EIF3I – Eukaryotic translation initiation factor 3 subunit I, Sus scrofa [F1SV90]

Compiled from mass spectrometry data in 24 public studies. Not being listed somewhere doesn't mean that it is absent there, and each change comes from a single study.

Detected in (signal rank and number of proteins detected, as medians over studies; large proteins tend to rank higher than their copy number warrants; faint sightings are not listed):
- pancreas; #680 of 6500 (2 studies, 540 to 820)
- IPEC-J2 cells (Sus scrofa with Salmonella enterica); #430 of 2100 (1 study)
- peripheral blood mononuclear cells; #510 of 2800 (1 study)
- IPEC-J2 cells; #530 of 2000 (1 study)
- jejunum; #710 of 3500 (1 study)
- pituitary gland; #980 of 6400 (1 study)
- airway leukocytes; #660 of 2400 (1 study)
- pancreatic ductal organoids; #1200 of 8300 (1 study)
- left atrium; #1200 of 5200 (1 study)
- right atrium; #1200 of 5200 (1 study)
- lung lower lobe; #1000 of 3200 (1 study)
- lung upper lobe; #960 of 2900 (1 study)
- anterior pituitary cells; #1400 of 6400 (1 study)
- right ventricle; #1300 of 5000 (1 study)
- liver; #1100 of 3700 (2 studies, 1100 to 1200)
- distal colon; #1100 of 3200 (1 study)
- endometrium; #1400 of 5100 (1 study)
- left ventricle; #1400 of 5000 (1 study)
- lung; #1300 of 4600 (1 study)
- skeletal muscle; #1100 of 3000 (1 study)
- lung; #1400 of 4200 (2 studies, 730 to 2000)
- jejunum (Sus scrofa domesticus with Porcine epidemic diarrhea virus); #760 of 1300 (1 study)
- granulosa cells; #1300 of 3700 (2 studies, 640 to 2000)
- artery; #1000 of 2100 (1 study)
- jejunum; #820 of 1300 (1 study)
- cecum; #1400 of 3500 (1 study)
- duodenum; #1400 of 3500 (1 study)
- heart left ventricle; #1500 of 3500 (1 study)
- cerebral cortex; #1800 of 4600 (1 study)
- stomach fundus; #1400 of 2400 (1 study)
- proximal colon; #1800 of 3500 (1 study)
- stomach pylorus; #1700 of 3000 (1 study)
- breast; #1400 of 2200 (1 study)
- ileum; #1900 of 3300 (1 study)
- kidney; #2000 of 3300 (1 study)
- caudate nucleus; #2700 of 5100 (1 study)